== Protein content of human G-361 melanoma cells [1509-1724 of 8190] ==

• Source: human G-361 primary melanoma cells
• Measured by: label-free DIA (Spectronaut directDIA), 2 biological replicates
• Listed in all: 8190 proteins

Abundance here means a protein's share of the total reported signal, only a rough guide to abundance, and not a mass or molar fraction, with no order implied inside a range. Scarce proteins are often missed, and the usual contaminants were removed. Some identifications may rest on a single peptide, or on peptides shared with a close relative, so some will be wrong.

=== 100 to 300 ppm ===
Symbol	Description
ACBD3	Golgi resident protein GCP60
ADGRF3	Adhesion G-protein coupled receptor F3
AIP	AH receptor-interacting protein
AKR1B10	Aldo-keto reductase family 1 member B10
ALG11	GDP-Man:Man(3)GlcNAc(2)-PP-Dol alpha-1,2-mannosyltransferase
APOO	MICOS complex subunit MIC26
ARF5	ADP-ribosylation factor 5
ARHGEF2	Rho guanine nucleotide exchange factor 2
ARL3	ADP-ribosylation factor-like protein 3
ARL8B	ADP-ribosylation factor-like protein 8B
ARMC10	Armadillo repeat-containing protein 10
ARMC9	LisH domain-containing protein ARMC9
ARMCX1	Armadillo repeat-containing X-linked protein 1
ARPP19	cAMP-regulated phosphoprotein 19
ASMTL	Probable bifunctional dTTP/UTP pyrophosphatase/methyltransferase protein
ATP2B1	Plasma membrane calcium-transporting ATPase 1
ATP5IF1	ATPase inhibitor, mitochondrial
ATP6V1E2	V-type proton ATPase subunit E 2
BCCIP	BRCA2 and CDKN1A-interacting protein
BID	BH3-interacting domain death agonist
BLM	RecQ-like DNA helicase BLM
C11orf96	Uncharacterized protein C11orf96
CAPN2	Calpain-2 catalytic subunit
CFL2	Cofilin-2
CHAF1A	Chromatin assembly factor 1 subunit A
CHERP	Calcium homeostasis endoplasmic reticulum protein
CHLSN	Protein cholesin
CHPF	Chondroitin sulfate synthase 2
CMC2	COX assembly mitochondrial protein 2 homolog
CMTM3	CKLF-like MARVEL transmembrane domain-containing protein 3
COPS4	COP9 signalosome complex subunit 4
COPS8	COP9 signalosome complex subunit 8
COQ6	Ubiquinone biosynthesis monooxygenase COQ6, mitochondrial
CPNE8	Copine-8
CTDSPL2	CTD small phosphatase-like protein 2
CTNNB1	Catenin beta-1
CTNNBL1	Beta-catenin-like protein 1
CUL4B	Cullin-4B
CYFIP1	Cytoplasmic FMR1-interacting protein 1
CYRIB	CYFIP-related Rac1 interactor B
DCTPP1	dCTP pyrophosphatase 1
DCUN1D1	DCN1-like protein 1
DDX23	Probable ATP-dependent RNA helicase DDX23
DDX47	Probable ATP-dependent RNA helicase DDX47
DDX56	Probable ATP-dependent RNA helicase DDX56
DENR	Density-regulated protein
DIAPH1	Protein diaphanous homolog 1
DOCK7	Dedicator of cytokinesis protein 7
DUSP23	Dual specificity protein phosphatase 23
DYNC1LI1	Cytoplasmic dynein 1 light intermediate chain 1
DYNLL1	Dynein light chain 1, cytoplasmic
EIF2B1	Translation initiation factor eIF2B subunit alpha
EIF4A2	Eukaryotic initiation factor 4A-II
EMC1	ER membrane protein complex subunit 1
EPB41L2	Band 4.1-like protein 2
ERGIC3	Endoplasmic reticulum-Golgi intermediate compartment protein 3
FAF2	FAS-associated factor 2
FAM50A	Protein FAM50A
FBXL17	F-box/LRR-repeat protein 17
FIP1L1	Pre-mRNA 3'-end-processing factor FIP1
FKBP14	Peptidyl-prolyl cis-trans isomerase FKBP14
FKBP8	Peptidyl-prolyl cis-trans isomerase FKBP8
FOXK1	Forkhead box protein K1
FYCO1	FYVE and coiled-coil domain-containing protein 1
GADD45GIP1	Large ribosomal subunit protein mL64
GET4	Golgi to ER traffic protein 4 homolog
GLUL	Glutamine synthetase
GM2A	Ganglioside GM2 activator
GNA11	Guanine nucleotide-binding protein subunit alpha-11
GOLM1	Golgi membrane protein 1
GRWD1	Glutamate-rich WD repeat-containing protein 1
GSPT1	Eukaryotic peptide chain release factor GTP-binding subunit ERF3A
GTF2F1	General transcription factor IIF subunit 1
GTF2I	General transcription factor II-I
GTPBP4	GTP-binding protein 4
HADH	Hydroxyacyl-coenzyme A dehydrogenase, mitochondrial
HIBCH	3-hydroxyisobutyryl-CoA hydrolase, mitochondrial
HLA-C	HLA class I histocompatibility antigen, C alpha chain
HTT	Huntingtin
ICAM1	Intercellular adhesion molecule 1
IGBP1	Immunoglobulin-binding protein 1
IMP3	U3 small nucleolar ribonucleoprotein protein IMP3
IMPDH1	Inosine-5'-monophosphate dehydrogenase 1
ITPR2	Inositol 1,4,5-trisphosphate-gated calcium channel ITPR2
IWS1	Protein IWS1 homolog
KCTD15	BTB/POZ domain-containing protein KCTD15
KPNA1	Importin subunit alpha-5
KRR1	KRR1 small subunit processome component homolog
KSR1	Kinase suppressor of Ras 1
LAMTOR2	Ragulator complex protein LAMTOR2
LETM1	Mitochondrial proton/calcium exchanger protein
LIMA1	LIM domain and actin-binding protein 1
LPP	Lipoma-preferred partner
LXN	Latexin
MB21D2	Nucleotidyltransferase MB21D2
MCCC2	Methylcrotonoyl-CoA carboxylase beta chain, mitochondrial
MCM7	DNA replication licensing factor MCM7
MLEC	Malectin
MME	Neprilysin
MOB1B/MOB1A	MOB kinase activator 1B
MRPL13	Large ribosomal subunit protein uL13m
MRPL18	Large ribosomal subunit protein uL18m
MRPL19	Large ribosomal subunit protein bL19m
MRPL21	Large ribosomal subunit protein bL21m
MRPL24	Large ribosomal subunit protein uL24m
MRPL34	Large ribosomal subunit protein bL34m
MRPL37	Large ribosomal subunit protein mL37
MRPL39	Large ribosomal subunit protein mL39
MRPL4	Large ribosomal subunit protein uL4m
MRPL45	Large ribosomal subunit protein mL45
MRPL47	Large ribosomal subunit protein uL29m
MRPS11	Small ribosomal subunit protein uS11m
MRPS18B	Small ribosomal subunit protein mS40
MRPS5	Small ribosomal subunit protein uS5m
MTREX	Exosome RNA helicase MTR4
MYO1C	Unconventional myosin-Ic
MYO1D	Unconventional myosin-Id
NAA15	N-alpha-acetyltransferase 15, NatA auxiliary subunit
NCKAP1	Nck-associated protein 1
NDUFA10	NADH dehydrogenase [ubiquinone] 1 alpha subcomplex subunit 10, mitochondrial
NECAB2	N-terminal EF-hand calcium-binding protein 2
NEDD4	E3 ubiquitin-protein ligase NEDD4
NOL6	Nucleolar protein 6
NOL9	Polynucleotide 5'-hydroxyl-kinase NOL9
NOSIP	Nitric oxide synthase-interacting protein
NRAS	GTPase NRas
NT5DC1	5'-nucleotidase domain-containing protein 1
NUDT4	Diphosphoinositol polyphosphate phosphohydrolase 2
NUP205	Nuclear pore complex protein Nup205
NUP214	Nuclear pore complex protein Nup214
NUP54	Nucleoporin p54
NUP62	Nuclear pore glycoprotein p62
NUP88	Nuclear pore complex protein Nup88
OPA1	Dynamin-like GTPase OPA1, mitochondrial
OR11A1	Olfactory receptor 11A1
OSBP	Oxysterol-binding protein 1
PCNP	PEST proteolytic signal-containing nuclear protein
PELP1	Proline-, glutamic acid- and leucine-rich protein 1
PFDN5	Prefoldin subunit 5
PIN1	Peptidyl-prolyl cis-trans isomerase NIMA-interacting 1
PLEKHO2	Pleckstrin homology domain-containing family O member 2
PLIN2	Perilipin-2
PMM2	Phosphomannomutase 2
POLR2F	DNA-directed RNA polymerases I, II, and III subunit RPABC2
POLR2H	DNA-directed RNA polymerases I, II, and III subunit RPABC3
PPAT	Amidophosphoribosyltransferase
PPFIBP1	Liprin-beta-1
PPIH	Peptidyl-prolyl cis-trans isomerase H
PRDX4	Peroxiredoxin-4
PRKACA	cAMP-dependent protein kinase catalytic subunit alpha
PRPF40A	Pre-mRNA-processing factor 40 homolog A
PRPS1	Ribose-phosphate pyrophosphokinase 1
PRPS2	Ribose-phosphate pyrophosphokinase 2
PRXL2A	Peroxiredoxin-like 2A
PSMB11	Proteasome subunit beta type-11
PTBP3	Polypyrimidine tract-binding protein 3
PTCD3	Small ribosomal subunit protein mS39
QPRT	Nicotinate-nucleotide pyrophosphorylase [carboxylating]
RAB27B	Ras-related protein Rab-27B
RABL6	Rab-like protein 6
RAP2B	Ras-related protein Rap-2b
ROMO1	Reactive oxygen species modulator 1
RPL36AL	Ribosomal protein eL42-like
RTCA	RNA 3'-terminal phosphate cyclase
S100A1	Protein S100-A1
SARS1	Serine--tRNA ligase, cytoplasmic
SDF4	45 kDa calcium-binding protein
SERPINB8	Serpin B8
SH2D4A	SH2 domain-containing protein 4A
SLC25A1	Tricarboxylate transport protein, mitochondrial
SLC25A22	Mitochondrial glutamate carrier 1
SMARCC1	SWI/SNF complex subunit SMARCC1
SMC3	Structural maintenance of chromosomes protein 3
SNAP23	Synaptosomal-associated protein 23
SNRNP40	U5 small nuclear ribonucleoprotein 40 kDa protein
SPAG9	C-Jun-amino-terminal kinase-interacting protein 4
SPART	Spartin
SPCS2	Signal peptidase complex subunit 2
SSR3	Translocon-associated protein subunit gamma
STAU1	Double-stranded RNA-binding protein Staufen homolog 1
STUB1	E3 ubiquitin-protein ligase CHIP
SUPT5H	Transcription elongation factor SPT5
SWAP70	Switch-associated protein 70
SYNE2	Nesprin-2
TARS2	Threonine--tRNA ligase, mitochondrial
TES	Testin
TGM2	Protein-glutamine gamma-glutamyltransferase 2
TM9SF2	Transmembrane 9 superfamily member 2
TMED4	Transmembrane emp24 domain-containing protein 4
TMEM109	Voltage-gated monoatomic cation channel TMEM109
TMEM165	Putative divalent cation/proton antiporter TMEM165
TMEM43	Transmembrane protein 43
TOR1AIP1	Torsin-1A-interacting protein 1
TRAPPC3	Trafficking protein particle complex subunit 3
TTC1	Tetratricopeptide repeat protein 1
TUBA4A	Tubulin alpha-4A chain
TUBG1	Tubulin gamma-1 chain
UBA6	Ubiquitin-like modifier-activating enzyme 6
UBE2D2	Ubiquitin-conjugating enzyme E2 D2
UBE2E2	Ubiquitin-conjugating enzyme E2 E2
UBE3C	Ubiquitin-protein ligase E3C
UBFD1	Ubiquitin domain-containing protein UBFD1
UBR4	E3 ubiquitin-protein ligase UBR4
UBXN1	UBX domain-containing protein 1
USP10	Ubiquitin carboxyl-terminal hydrolase 10
UTP15	U3 small nucleolar RNA-associated protein 15 homolog
VTA1	Vacuolar protein sorting-associated protein VTA1 homolog
VWA3B	von Willebrand factor A domain-containing protein 3B
WDR18	WD repeat-containing protein 18
WDR36	WD repeat-containing protein 36
WDR43	WD repeat-containing protein 43
XPO5	Exportin-5
YBX3	Y-box-binding protein 3
YTHDF3	YTH domain-containing family protein 3
ZC3H15	Zinc finger CCCH domain-containing protein 15
ZNF622	Cytoplasmic 60S subunit biogenesis factor ZNF622